**Fah (Fumarylacetoacetase), Mus musculus (entries 1 to 160 of 321)**

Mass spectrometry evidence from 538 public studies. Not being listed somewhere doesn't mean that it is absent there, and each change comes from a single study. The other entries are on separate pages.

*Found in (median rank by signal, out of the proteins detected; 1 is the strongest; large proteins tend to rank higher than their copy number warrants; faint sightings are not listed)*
• liver; rank 68 of 4400 (98 studies, middle half 46 to 120)
• kidney tubules; rank 160 of 6100 (2 studies, 150 to 170)
• kidney; rank 160 of 4800 (28 studies, middle half 120 to 300)
• gonadal adipose tissue; rank 200 of 6400 (1 study)
• primary hepatocytes; rank 180 of 4900 (2 studies, 82 to 280)
• subcutaneous white adipose tissue; rank 270 of 6100 (3 studies, 240 to 510)
• subcutaneous adipose tissue; rank 340 of 6200 (2 studies, 250 to 440)
• kidney cortex; rank 200 of 1700 (2 studies, 91 to 300)
• hepatocytes; rank 340 of 3900 (5 studies, 48 to 480)
• visceral adipose tissue; rank 440 of 6300 (2 studies, 270 to 620)
• epididymal white adipose tissue; rank 400 of 4800 (5 studies, 200 to 630)
• adipose tissue; rank 500 of 6500 (1 study)
• blood plasma (Mus musculus with Candida albicans); rank 140 of 450 (1 study)
• midbrain; rank 480 of 5100 (1 study)
• kidney (Mus musculus with Mouse kidney parvovirus); rank 340 of 2100 (1 study)
• lens fiber cells; rank 380 of 2300 (1 study)
• gonadal white adipocytes; rank 750 of 7600 (1 study)
• gonadal white adipose tissue; rank 290 of 1000 (1 study)
• nucleus pulposus; rank 610 of 4300 (1 study)
• heart infarct border zone; rank 520 of 2900 (1 study)
• pancreas; rank 820 of 7000 (3 studies, 750 to 1000)
• thoracic aorta; rank 880 of 7900 (1 study)
• glomerulus; rank 660 of 4200 (5 studies, 270 to 1600)
• abscess interface (Mus musculus with Staphylococcus aureus); rank 490 of 2200 (1 study)
• cancer-associated fibroblasts; rank 810 of 5500 (1 study)
• kidney glomerulus; rank 1100 of 8800 (1 study)
• brown adipose tissue; rank 720 of 3800 (12 studies, middle half 520 to 910)
• brain interstitial fluid; rank 260 of 510 (1 study)
• peripheral nerve; rank 680 of 2900 (1 study)
• type II pneumocytes; rank 530 of 1600 (1 study)
• spinal cord; rank 770 of 3300 (5 studies, 390 to 1200)
• cortical astrocytes; rank 1200 of 6500 (1 study)
• kidney abscess (Mus musculus with Staphylococcus aureus); rank 660 of 2100 (1 study)
• CGR8 cells; rank 1100 of 6000 (1 study)
• tendon; rank 890 of 3600 (1 study)
• left ventricle; rank 1000 of 4800 (5 studies, 780 to 1300)
• blood serum; rank 440 of 840 (3 studies, 220 to 640)
• heart; rank 950 of 3800 (26 studies, middle half 590 to 1300)
• urine; rank 390 of 640 (3 studies, 260 to 400)
• lung neutrophils; rank 980 of 3800 (1 study)
• ascites; rank 620 of 1500 (2 studies, 610 to 630)
• right ventricle; rank 1200 of 4900 (3 studies, 880 to 1200)
• AML12 cells; rank 1100 of 4100 (3 studies, 670 to 1200)
• 3T3-L1 adipocytes; rank 910 of 3000 (1 study)
• nucleus accumbens; rank 1200 of 5400 (1 study)
• C2C12 myoblasts; rank 700 of 1700 (1 study)
• iKras PDAC cells; rank 1200 of 5100 (1 study)
• skin fibroblasts; rank 1300 of 5400 (1 study)
• corpus callosum; rank 1300 of 5100 (2 studies, 1100 to 1400)
• LM3 cells; rank 1300 of 5800 (1 study)
• C2C12 cells; rank 1400 of 6100 (2 studies, 1000 to 1700)
• reprogrammed hepatocytes; rank 1100 of 3800 (1 study)
• tear fluid; rank 650 of 1300 (2 studies, 540 to 750)
• lung; rank 1400 of 5700 (16 studies, middle half 1000 to 2000)
• neuroblastoma tumor; rank 1700 of 8200 (2 studies, 980 to 2400)
• aortic root; rank 910 of 2400 (1 study)
• granulosa cells; rank 1100 of 3200 (1 study)
• brainstem; rank 1400 of 5000 (2 studies, 1300 to 1500)
• blood plasma; rank 640 of 1100 (5 studies, 210 to 1400)
• circle of Willis; rank 1200 of 4000 (1 study)
• bone marrow neutrophils; rank 1200 of 3400 (1 study)
• cochlea; rank 710 of 1300 (1 study)
• frontal cortex; rank 1300 of 4200 (1 study)
• aorta; rank 1300 of 4000 (4 studies, 970 to 1300)
• podocytes; rank 1500 of 5500 (2 studies, 1300 to 1700)
• muscle-tendon junction; rank 1200 of 3400 (1 study)
• brain; rank 1500 of 5400 (35 studies, middle half 1200 to 2100)
• ventral tegmental area; rank 1200 of 3200 (1 study)
• sciatic nerve; rank 1600 of 5500 (6 studies, 770 to 2100)
• hypothalamus; rank 1700 of 6200 (6 studies, 1100 to 2200)
• lung fibroblasts; rank 1800 of 7100 (1 study)
• thalamus; rank 2000 of 8800 (1 study)
• lymph node fibroblastic reticular cells; rank 1100 of 2800 (1 study)
• dorsal root ganglion; rank 1900 of 7900 (3 studies, 1900 to 2500)
• pluripotent stem cells; rank 1800 of 7000 (1 study)
• cortex; rank 1400 of 4200 (3 studies, 600 to 2000)
• NIH-3T3 cells; rank 1600 of 5000 (4 studies, 940 to 2700)
• mammary tumor cells; rank 1200 of 2800 (2 studies, 760 to 1600)
• cornea; rank 760 of 1100 (1 study)
• right atrium; rank 1700 of 5500 (2 studies, 1100 to 2300)
• aortic arch; rank 1000 of 1900 (2 studies, 1000 to 1100)
• bEnd.3 cells; rank 1700 of 5300 (2 studies)
• cerebellum; rank 1400 of 3500 (10 studies, middle half 1200 to 2300)
• striatum; rank 1700 of 4900 (8 studies, middle half 1000 to 2200)
• lung tumor; rank 1700 of 5000 (2 studies, 1600 to 1800)
• glomeruli; rank 2400 of 9700 (1 study)
• calvarial osteoblasts; rank 1700 of 4800 (1 study)
• cortical thymic epithelial cells; rank 1300 of 2900 (1 study)
• induced regulatory T cells; rank 1500 of 3800 (1 study)
• left atrium; rank 1800 of 5300 (2 studies, 1300 to 2400)
• EpH4 cells; rank 1100 of 1800 (1 study)
• stomach; rank 2200 of 7400 (2 studies, 1800 to 2600)
• cerebrospinal fluid; rank 1100 of 1900 (3 studies, 390 to 1300)
• renal proximal tubule cells; rank 1200 of 2000 (1 study)
• cardiomyocytes; rank 1600 of 3900 (2 studies, 1200 to 2000)
• olfactory bulb; rank 1500 of 3200 (2 studies, 1300 to 1700)
• brain endothelial cells; rank 1900 of 4900 (4 studies, 1600 to 3000)
• hippocampus; rank 1800 of 4500 (35 studies, middle half 1400 to 2100)
• paw skin; rank 2300 of 6900 (2 studies, 1900 to 2600)
• embryonic fibroblasts; rank 2200 of 6400 (16 studies, middle half 1900 to 3100)
• forebrain; rank 2400 of 7600 (1 study)
• C2C12 myotubes; rank 1700 of 3700 (4 studies, 1200 to 3200)
• pancreatic cancer cells; rank 2400 of 7100 (1 study)
• pancreatic ductal adenocarcinoma xenograft (Homo sapiens with Mus musculus); rank 1500 of 2800 (1 study)
• embryonic stem cells; rank 2100 of 5300 (11 studies, middle half 1900 to 3400)
• Purkinje cells; rank 1500 of 2600 (1 study)
• LLC cells; rank 2200 of 5500 (1 study)
• prostate; rank 1600 of 3100 (2 studies, 1500 to 1800)
• lung adenocarcinoma cells; rank 2200 of 5500 (1 study)
• B16 cells; rank 2200 of 5600 (1 study)
• prefrontal cortex; rank 2300 of 5600 (4 studies, 1300 to 3100)
• back skin; rank 1800 of 3600 (1 study)
• skeletal muscle; rank 1800 of 3600 (5 studies, 1100 to 3400)
• retinal progenitor cells; rank 2100 of 4700 (1 study)
• bone marrow; rank 2700 of 7600 (2 studies, 1400 to 3900)
• heart left ventricle; rank 2100 of 4600 (4 studies, 290 to 3200)
• cerebral cortex; rank 2200 of 5000 (13 studies, middle half 1500 to 2800)
• saliva; rank 1600 of 2700 (1 study)
• spleen; rank 2800 of 8100 (7 studies, 1800 to 4400)
• mast cells; rank 2600 of 6600 (1 study)
• astrocytes; rank 2600 of 6800 (2 studies, 930 to 4300)
• CT26 cells; rank 1500 of 2100 (1 study)
• rectus femoris muscle; rank 1600 of 2700 (1 study)
• MEF cells; rank 2300 of 5100 (1 study)
• pericytes; rank 2300 of 5000 (1 study)
• pancreatic islets; rank 2500 of 5900 (5 studies, 1400 to 2700)
• MPC3 cells; rank 1700 of 2500 (1 study)
• small cell lung cancer cells; rank 2500 of 5700 (1 study)
• pancreatic cancer organoids; rank 2400 of 5100 (1 study)
• large intestine; rank 3000 of 7300 (1 study)
• alveolar type 2 cells; rank 2200 of 3700 (1 study)
• retina; rank 3000 of 6700 (4 studies, 1900 to 3600)
• N9 microglia; rank 2900 of 6300 (1 study)
• colon; rank 2900 of 6100 (6 studies, 1400 to 4100)
• soleus muscle; rank 2200 of 3500 (4 studies, 1500 to 3400)
• gastruloids; rank 2600 of 5000 (1 study)
• quadriceps muscle; rank 2100 of 3100 (1 study)
• muscle stem cells; rank 2900 of 5900 (2 studies, 1600 to 4200)
• cecum; rank 2500 of 4200 (1 study)
• thymus; rank 3500 of 7900 (2 studies, 2600 to 4300)
• proximal colon; rank 3000 of 5900 (1 study)
• NCU10K cells; rank 2300 of 3600 (1 study)
• testis; rank 2900 of 5500 (8 studies, middle half 2200 to 3300)
• primary myoblasts; rank 3100 of 6000 (1 study)
• neural retina; rank 3200 of 6200 (2 studies, 2800 to 3500)
• inhibitory forebrain neurons; rank 2500 of 3800 (1 study)
• ovary; rank 3400 of 6900 (2 studies, 2900 to 3900)
• Hepa 1-6 cells; rank 3200 of 6100 (2 studies, 2500 to 3900)
• mammary xenograft tumor (Homo sapiens with Mus musculus); rank 3700 of 8100 (1 study)
• ML-1 cells; rank 3400 of 7000 (1 study)
• blood myeloid cells; rank 3200 of 6000 (1 study)
• jejunum; rank 3600 of 7600 (2 studies, 2200 to 5100)
• liver sinusoidal endothelial cells; rank 3400 of 6500 (1 study)
• colon (Mus musculus with Citrobacter rodentium); rank 2900 of 4700 (1 study)
• peritoneal mast cells; rank 2900 of 4700 (1 study)
• small intestine; rank 3600 of 6900 (1 study)
• γδT17 cells; rank 3400 of 6100 (1 study)
• B16-F10 cells; rank 3800 of 7400 (1 study)
• tenocytes; rank 3500 of 6200 (1 study)
• fibroblasts; rank 3600 of 6400 (2 studies, 3300 to 3900)